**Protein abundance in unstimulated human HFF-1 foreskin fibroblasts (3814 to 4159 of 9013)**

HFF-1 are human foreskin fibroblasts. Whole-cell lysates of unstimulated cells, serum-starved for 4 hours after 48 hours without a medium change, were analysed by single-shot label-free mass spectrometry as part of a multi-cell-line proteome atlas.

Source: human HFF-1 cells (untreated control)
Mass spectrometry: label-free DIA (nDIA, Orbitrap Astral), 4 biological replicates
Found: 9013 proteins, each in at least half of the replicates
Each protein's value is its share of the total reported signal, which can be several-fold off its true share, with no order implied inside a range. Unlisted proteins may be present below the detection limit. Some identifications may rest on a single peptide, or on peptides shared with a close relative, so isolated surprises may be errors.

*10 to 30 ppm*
gene_name,protein
ABCB7,"Iron-sulfur clusters transporter ABCB7, mitochondrial"
ABLIM1,Actin-binding LIM protein 1
ACBD5,Acyl-CoA-binding domain-containing protein 5
ACBD6,Acyl-CoA-binding domain-containing protein 6
ACSF3,"Malonate--CoA ligase ACSF3, mitochondrial"
ACSS2,"Acetyl-coenzyme A synthetase, cytoplasmic"
ADA,Adenosine deaminase
ADGRA2,Adhesion G protein-coupled receptor A2
AFG2B,ATPase family gene 2 protein homolog B
AK6,Adenylate kinase isoenzyme 6
AKAP13,A-kinase anchor protein 13
AKR1C2,Aldo-keto reductase family 1 member C2
AKT2,RAC-beta serine/threonine-protein kinase
ALG3,"Dol-P-Man:Man(5)GlcNAc(2)-PP-Dol alpha-1,3-mannosyltransferase"
AMFR,E3 ubiquitin-protein ligase AMFR
ANK1,Ankyrin-1
ANKHD1,Ankyrin repeat and KH domain-containing protein 1
ANKLE2,Ankyrin repeat and LEM domain-containing protein 2
ANKRD10,Ankyrin repeat domain-containing protein 10
ANKRD28,Serine/threonine-protein phosphatase 6 regulatory ankyrin repeat subunit A
AP1G2,AP-1 complex subunit gamma-like 2
APOL4,Apolipoprotein L4
ARAF,Serine/threonine-protein kinase A-Raf
ARB2A,Cotranscriptional regulator ARB2A
ARHGAP12,Rho GTPase-activating protein 12
ARHGAP29,Rho GTPase-activating protein 29
ARHGEF11,Rho guanine nucleotide exchange factor 11
ARHGEF18,Rho guanine nucleotide exchange factor 18
ARID1A,AT-rich interactive domain-containing protein 1A
ARL2BP,ADP-ribosylation factor-like protein 2-binding protein
ARL6IP6,ADP-ribosylation factor-like protein 6-interacting protein 6
ARSA,Arylsulfatase A
ASF1A,Histone chaperone ASF1A
AVEN,Cell death regulator Aven
AVL9,Late secretory pathway protein AVL9 homolog
B4GALT3,"Beta-1,4-galactosyltransferase 3"
BCAS3,BCAS3 microtubule associated cell migration factor
BIRC6,Dual E2 ubiquitin-conjugating enzyme/E3 ubiquitin-protein ligase BIRC6
BOLA3,BolA-like protein 3
BPGM,Bisphosphoglycerate mutase
BRCC3,Lys-63-specific deubiquitinase BRCC36
C17orf75,Protein Njmu-R1
C1RL,Complement C1r subcomponent-like protein
C8orf82,UPF0598 protein C8orf82
CCZ1B/CCZ1,Vacuolar fusion protein CCZ1 homolog B
CDC42EP1,Cdc42 effector protein 1
CDC42EP3,Cdc42 effector protein 3
CDK12,Cyclin-dependent kinase 12
CDK7,Cyclin-dependent kinase 7
CFAP298,Cilia- and flagella-associated protein 298
CHPF2,Chondroitin sulfate glucuronyltransferase
CLCN7,H(+)/Cl(-) exchange transporter 7
CLN6,Ceroid-lipofuscinosis neuronal protein 6
CMSS1,Protein CMSS1
CNRIP1,CB1 cannabinoid receptor-interacting protein 1
COG3,Conserved oligomeric Golgi complex subunit 3
COL15A1,Collagen alpha-1(XV) chain
COL2A1,Collagen alpha-1(II) chain
COL5A1,Collagen alpha-1(V) chain
COL8A1,Collagen alpha-1(VIII) chain
COMMD1,COMM domain-containing protein 1
COMMD3,COMM domain-containing protein 3
COPRS,Coordinator of PRMT5 and differentiation stimulator
COPS7B,COP9 signalosome complex subunit 7b
CPSF2,Cleavage and polyadenylation specificity factor subunit 2
CRBN,Protein cereblon
CRYBG3,Very large A-kinase anchor protein
CSNK1E,Casein kinase I isoform epsilon
CST3,Cystatin-C
CTDP1,RNA polymerase II subunit A C-terminal domain phosphatase
CUX2,Homeobox protein cut-like 2
DAPK3,Death-associated protein kinase 3
DCX,Neuronal migration protein doublecortin
DDX20,Probable ATP-dependent RNA helicase DDX20
DESI1,Desumoylating isopeptidase 1
DIMT1,Dimethyladenosine transferase
DMAC1,Distal membrane-arm assembly complex protein 1
DNAJC21,DnaJ homolog subfamily C member 21
DOCK10,Dedicator of cytokinesis protein 10
DPCD,Protein DPCD
DUSP11,RNA/RNP complex-1-interacting phosphatase
DVL2,Segment polarity protein dishevelled homolog DVL-2
E2F5,Transcription factor E2F5
EBP,"3-beta-hydroxysteroid-Delta(8),Delta(7)-isomerase"
EDC3,Enhancer of mRNA-decapping protein 3
EEFSEC,Selenocysteine-specific elongation factor
EFR3A,Protein EFR3 homolog A
EHHADH,Peroxisomal bifunctional enzyme
EIF1AX,"Eukaryotic translation initiation factor 1A, X-chromosomal"
ELOVL1,Very long chain fatty acid elongase 1
ENPP1,Ectonucleotide pyrophosphatase/phosphodiesterase family member 1
EPB41L1,Band 4.1-like protein 1
EPG5,Ectopic P granules protein 5 homolog
ERI3,ERI1 exoribonuclease 3
EXD2,Exonuclease 3'-5' domain-containing protein 2
EXOSC5,Exosome complex component RRP46
EXOSC7,Exosome complex component RRP42
FAM107B,Protein FAM107B
FAM168B,Myelin-associated neurite-outgrowth inhibitor
FAM89A,Protein FAM89A
FAM9C/FAM9B,Protein FAM9C
FBN2,Fibrillin-2
FHOD1,FH1/FH2 domain-containing protein 1
FIBP,Acidic fibroblast growth factor intracellular-binding protein
FKBP14,Peptidyl-prolyl cis-trans isomerase FKBP14
FN3K,Fructosamine-3-kinase
FNDC1,Fibronectin type III domain-containing protein 1
FNDC3B,Fibronectin type III domain-containing protein 3B
FYTTD1,UAP56-interacting factor
GABARAPL2,Gamma-aminobutyric acid receptor-associated protein-like 2
GALC,Galactocerebrosidase
GALNS,N-acetylgalactosamine-6-sulfatase
GALNT7,N-acetylgalactosaminyltransferase 7
GAN,Gigaxonin
GATAD2B,Transcriptional repressor p66-beta
GDAP2,Ganglioside-induced differentiation-associated protein 2
GLT8D1,Glycosyltransferase 8 domain-containing protein 1
GMPR,GMP reductase 1
GNB4,Guanine nucleotide-binding protein subunit beta-4
GOLGA7,Golgin subfamily A member 7
GPD1L,Glycerol-3-phosphate dehydrogenase 1-like protein
GRWD1,Glutamate-rich WD repeat-containing protein 1
GTF2IRD2B,General transcription factor II-I repeat domain-containing protein 2B
GTF3C4,General transcription factor 3C polypeptide 4
H2AX,Histone H2AX
HARS2,"Histidine--tRNA ligase, mitochondrial"
HCCS,Holocytochrome c-type synthase
HCK,Tyrosine-protein kinase HCK
HESX1,Homeobox expressed in ES cells 1
HMBS,Porphobilinogen deaminase
HMGN2,Non-histone chromosomal protein HMG-17
HPF1,Histone PARylation factor 1
HSPA12A,Heat shock 70 kDa protein 12A
HSPB6,Heat shock protein beta-6
HSPB7,Heat shock protein beta-7
ICAM1,Intercellular adhesion molecule 1
ICMT,Protein-S-isoprenylcysteine O-methyltransferase
IFT25,Intraflagellar transport protein 25 homolog
IFT27,Intraflagellar transport protein 27 homolog
INTS7,Integrator complex subunit 7
IPO11,Importin-11
IRF3,Interferon regulatory factor 3
IRF9,Interferon regulatory factor 9
IRS1,Insulin receptor substrate 1
ITCH,E3 ubiquitin-protein ligase Itchy homolog
ITM2C,Integral membrane protein 2C
JAK1,Tyrosine-protein kinase JAK1
KDELR2,ER lumen protein-retaining receptor 2
KDM3B,Lysine-specific demethylase 3B
KDSR,3-ketodihydrosphingosine reductase
KEAP1,Kelch-like ECH-associated protein 1
KIRREL1,Kin of IRRE-like protein 1
LARP4,La-related protein 4
LDLRAP1,Low density lipoprotein receptor adapter protein 1
LIN7C,Protein lin-7 homolog C
LYN,Tyrosine-protein kinase Lyn
MAK16,Protein MAK16 homolog
MALT1,Mucosa-associated lymphoid tissue lymphoma translocation protein 1
MAOB,Amine oxidase [flavin-containing] B
MAP2K4,Dual specificity mitogen-activated protein kinase kinase 4
MAP4K5,Mitogen-activated protein kinase kinase kinase kinase 5
MARCHF5,E3 ubiquitin-protein ligase MARCHF5
MED1,Mediator of RNA polymerase II transcription subunit 1
MED20,Mediator of RNA polymerase II transcription subunit 20
MEPCE,7SK snRNA methylphosphate capping enzyme
Mgu,Uroporphyrinogen-III synthase
MKRN2,E3 ubiquitin-protein ligase makorin-2
MNAT1,CDK-activating kinase assembly factor MAT1
MPV17,Mitochondrial inner membrane protein Mpv17
MROH1,Maestro heat-like repeat-containing protein family member 1
MRPL28,Large ribosomal subunit protein bL28m
MRPL41,Large ribosomal subunit protein mL41
MRPL48,Large ribosomal subunit protein mL48
MRPL9,Large ribosomal subunit protein bL9m
MRPS10,Small ribosomal subunit protein uS10m
MRPS24,Small ribosomal subunit protein uS3m
MRPS26,Small ribosomal subunit protein mS26
MRPS5,Small ribosomal subunit protein uS5m
MT-ND4,NADH-ubiquinone oxidoreductase chain 4
MTHFR,Methylenetetrahydrofolate reductase (NADPH)
MTHFS,5-formyltetrahydrofolate cyclo-ligase
MTMR2,"Phosphatidylinositol-3,5-bisphosphate 3-phosphatase MTMR2"
MTMR6,"Phosphatidylinositol-3,5-bisphosphate 3-phosphatase MTMR6"
MTSS2,Protein MTSS 2
MYO9B,Unconventional myosin-IXb
NAA35,"N-alpha-acetyltransferase 35, NatC auxiliary subunit"
NADK2,"NAD kinase 2, mitochondrial"
NAT14,Probable N-acetyltransferase 14
NCAPD2,Condensin complex subunit 1
NCBP3,Nuclear cap-binding protein subunit 3
NDC1,Nucleoporin NDC1
NECAP1,Adaptin ear-binding coat-associated protein 1
NF2,Merlin
NFIA,Nuclear factor 1 A-type
NGLY1,Peptide-N(4)-(N-acetyl-beta-glucosaminyl)asparagine amidase
NHSL3,NHS-like protein 3
NKRF,NF-kappa-B-repressing factor
NME4,"Nucleoside diphosphate kinase, mitochondrial"
NMI,N-myc-interactor
NOL6,Nucleolar protein 6
NOP14,Nucleolar protein 14
NOSIP,Nitric oxide synthase-interacting protein
NT5C3B,7-methylguanosine phosphate-specific 5'-nucleotidase
NT5DC3,5'-nucleotidase domain-containing protein 3
NTAN1,Protein N-terminal asparagine amidohydrolase
NUDCD3,NudC domain-containing protein 3
NUDT10,Diphosphoinositol polyphosphate phosphohydrolase 3-alpha
NUFIP2,FMR1-interacting protein NUFIP2
NUP54,Nucleoporin p54
ORMDL1,ORM1-like protein 1
OS9,Protein OS-9
OSBPL11,Oxysterol-binding protein-related protein 11
OXNAD1,Oxidoreductase NAD-binding domain-containing protein 1
PANK4,4'-phosphopantetheine phosphatase
PARL,"Presenilin-associated rhomboid-like protein, mitochondrial"
PARP12,Protein mono-ADP-ribosyltransferase PARP12
PBRM1,Protein polybromo-1
PDCL,Phosducin-like protein
PDP1,"[Pyruvate dehydrogenase [acetyl-transferring]]-phosphatase 1, mitochondrial"
PDS5B,Sister chromatid cohesion protein PDS5 homolog B
PGM2L1,"Glucose 1,6-bisphosphate synthase"
PHKB,Phosphorylase b kinase regulatory subunit beta
PIK3R1,Phosphatidylinositol 3-kinase regulatory subunit alpha
PIK3R4,Phosphoinositide 3-kinase regulatory subunit 4
PLEKHF2,Pleckstrin homology domain-containing family F member 2
PLRG1,Pleiotropic regulator 1
PMM1,Phosphomannomutase 1
PNKP,Bifunctional polynucleotide phosphatase/kinase
POLD2,DNA polymerase delta subunit 2
POLE3,DNA polymerase epsilon subunit 3
POLR1A,DNA-directed RNA polymerase I subunit RPA1
POLR1E,DNA-directed RNA polymerase I subunit RPA49
POLR1F,DNA-directed RNA polymerase I subunit RPA43
POLR2G,DNA-directed RNA polymerase II subunit RPB7
POLR3F,DNA-directed RNA polymerase III subunit RPC6
POM121C,Nuclear envelope pore membrane protein POM 121C
PPAN,Suppressor of SWI4 1 homolog
PPP1R12C,Protein phosphatase 1 regulatory subunit 12C
PREB,Guanine nucleotide-exchange factor SEC12
PRKAB1,5'-AMP-activated protein kinase subunit beta-1
PRKCE,Protein kinase C epsilon type
PSME4,Proteasome activator complex subunit 4
PSMG2,Proteasome assembly chaperone 2
PTPN2,Tyrosine-protein phosphatase non-receptor type 2
PUS7,Pseudouridylate synthase 7 homolog
PVR,Poliovirus receptor
RAB11FIP1,Rab11 family-interacting protein 1
RAB43,Ras-related protein Rab-43
RAB4A,Ras-related protein Rab-4A
RAE1,mRNA export factor RAE1
RASA3,Ras GTPase-activating protein 3
RASGRP1,RAS guanyl-releasing protein 1
RBM15B,Putative RNA-binding protein 15B
RBM22,Pre-mRNA-splicing factor RBM22
RBM26,RNA-binding protein 26
RIGI,Antiviral innate immune response receptor RIG-I
RIPK3,Receptor-interacting serine/threonine-protein kinase 3
RIPOR1,Rho family-interacting cell polarization regulator 1
RMND1,Required for meiotic nuclear division protein 1 homolog
RNF181,E3 ubiquitin-protein ligase RNF181
RNF214,RING finger protein 214
RNF31,E3 ubiquitin-protein ligase RNF31
RPP30,Ribonuclease P protein subunit p30
RPP38,Ribonuclease P protein subunit p38
RPS29,Small ribosomal subunit protein uS14
RRP1B,Ribosomal RNA processing protein 1 homolog B
RWDD4,RWD domain-containing protein 4
RXRB,Retinoic acid receptor RXR-beta
SACS,Sacsin
SAMD9,Sterile alpha motif domain-containing protein 9
SAMD9L,Sterile alpha motif domain-containing protein 9-like
SENP3,Sentrin-specific protease 3
SETD7,Histone-lysine N-methyltransferase SETD7
SH3BP1,SH3 domain-binding protein 1
SH3D19,SH3 domain-containing protein 19
SHFL,Shiftless antiviral inhibitor of ribosomal frameshifting protein
SHOC2,Leucine-rich repeat protein SHOC-2
SHPK,Sedoheptulokinase
SHTN1,Shootin-1
SIRT2,NAD-dependent protein deacetylase sirtuin-2
SLC12A9,Solute carrier family 12 member 9
SLC31A1,High affinity copper uptake protein 1
SLC33A1,Acetyl-coenzyme A transporter 1
SLC35A2,UDP-galactose translocator
SLC36A1,Proton-coupled amino acid transporter 1
SLC39A10,Zinc transporter ZIP10
SLC7A6,Y+L amino acid transporter 2
SMAD9,Mothers against decapentaplegic homolog 9
SNRPC,U1 small nuclear ribonucleoprotein C
SPAG7,Sperm-associated antigen 7
SQLE,Squalene monooxygenase
SRXN1,Sulfiredoxin-1
SS18,Protein SSXT
STARD13,StAR-related lipid transfer protein 13
STAT5B,Signal transducer and activator of transcription 5B
STRN,Striatin
SYNC,Syncoilin
SYNJ1,Synaptojanin-1
TBC1D20,TBC1 domain family member 20
TBC1D24,TBC1 domain family member 24
TBC1D2B,TBC1 domain family member 2B
TBPL1,TATA box-binding protein-like 1
TCEA2,Transcription elongation factor A protein 2
TEX10,Testis-expressed protein 10
TGS1,Trimethylguanosine synthase
THEM6,Protein THEM6
THOC1,THO complex subunit 1
TIMM17B,Mitochondrial import inner membrane translocase subunit Tim17-B
TIMM29,Mitochondrial import inner membrane translocase subunit Tim29
TMA16,Translation machinery-associated protein 16
TMEM167A,Protein kish-A
TMEM70,"Transmembrane protein 70, mitochondrial"
TMPPE,Transmembrane protein with metallophosphoesterase domain
TOX3,TOX high mobility group box family member 3
TP53BP2,Apoptosis-stimulating of p53 protein 2
TPMT,Thiopurine S-methyltransferase
TRAF6,TNF receptor-associated factor 6
TRAPPC2L,Trafficking protein particle complex subunit 2-like protein
TRAPPC5,Trafficking protein particle complex subunit 5
TRIM26,Tripartite motif-containing protein 26
TRIM3,Tripartite motif-containing protein 3
TSC2,Tuberin
TSEN34,tRNA-splicing endonuclease subunit Sen34
TUBGCP3,Gamma-tubulin complex component 3
TUSC3,Dolichyl-diphosphooligosaccharide--protein glycosyltransferase subunit TUSC3
TXN2,"Thioredoxin, mitochondrial"
UBAP1,Ubiquitin-associated protein 1
UBL4A,Ubiquitin-like protein 4A
UBTD1,Ubiquitin domain-containing protein 1
UFSP2,Ufm1-specific protease 2
USP48,Ubiquitin carboxyl-terminal hydrolase 48
VMP1,Vacuole membrane protein 1
VPS26C,Vacuolar protein sorting-associated protein 26C
VPS39,Vam6/Vps39-like protein
VRK2,Serine/threonine-protein kinase VRK2
WASHC3,WASH complex subunit 3
WDR13,WD repeat-containing protein 13
WDR48,WD repeat-containing protein 48
WDR55,WD repeat-containing protein 55
WDR74,WD repeat-containing protein 74
WIPI2,WD repeat domain phosphoinositide-interacting protein 2
YRDC,Threonylcarbamoyl-AMP synthase
ZC3H13,Zinc finger CCCH domain-containing protein 13
ZFYVE1,Zinc finger FYVE domain-containing protein 1
ZMIZ2,Zinc finger MIZ domain-containing protein 2
ZNF34,Zinc finger protein 34